## RABGAP1 – RAB GTPase activating protein 1, Chlorocebus sabaeus [A0A0D9RLV2]

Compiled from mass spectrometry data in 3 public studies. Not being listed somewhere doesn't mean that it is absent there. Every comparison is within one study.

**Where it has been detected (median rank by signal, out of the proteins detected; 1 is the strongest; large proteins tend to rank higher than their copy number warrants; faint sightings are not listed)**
Vero E6 cells (Chlorocebus sabaeus with Severe acute respiratory syndrome coronavirus 2): no. 2200 of 6100 (1 study)
Vero E6 cells: no. 2400 of 5100 (2 studies)
COS-7 cells: no. 4000 of 7900 (1 study)